**PS 39:6**

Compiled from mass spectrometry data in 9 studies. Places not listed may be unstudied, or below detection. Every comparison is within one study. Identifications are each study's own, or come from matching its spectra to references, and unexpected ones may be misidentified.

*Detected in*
* kidney (Mus musculus) — 2 studies
* basal ganglia (Mus musculus) — 2 studies
* cerebellum (Mus musculus) — 2 studies
* cerebral cortex (Mus musculus) — 2 studies
* hippocampus (Mus musculus) — 2 studies
* hypothalamus (Mus musculus) — 2 studies
* medulla (Mus musculus) — 2 studies
* midbrain (Mus musculus) — 2 studies
* olfactory bulb (Mus musculus) — 2 studies
* pons (Mus musculus) — 2 studies
* thalamus (Mus musculus) — 2 studies
* prostate (Homo sapiens) — 1 study
* frontal cortex (Homo sapiens) — 1 study
* brain (Mus musculus) — 1 study
* brown adipose tissue (Mus musculus) — 1 study
* liver (Mus musculus) — 1 study
* skeletal muscle (Mus musculus) — 1 study
* distal colon (Rattus norvegicus) — 1 study

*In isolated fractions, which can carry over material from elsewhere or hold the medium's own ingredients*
* frontal cortex, extracellular vesicles (Homo sapiens) — 1 study
* gastrocnemius muscle, mitochondria (Rattus norvegicus) — 1 study

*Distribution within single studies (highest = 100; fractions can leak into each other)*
* Mus musculus: olfactory bulb 100, hippocampus 63, cerebral cortex 59, basal ganglia 47, down to pons 20

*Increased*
* infarct region 3 h after ischemia/reperfusion vs sham control [left ventricle heart tissue of mice]: 1.7x (n=6)
* infarct region 24 h after ischemia/reperfusion vs sham control [left ventricle heart tissue of mice]: 1.5x (n=6)

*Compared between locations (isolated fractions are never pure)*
* cerebellum vs cerebral cortex [brain regions of 92-week-old wild-type C57BL/6N mice]: 2x lower (n=16)
* olfactory bulb vs cerebral cortex [brain regions of 92-week-old wild-type C57BL/6N mice]: 1.7x higher (n=15)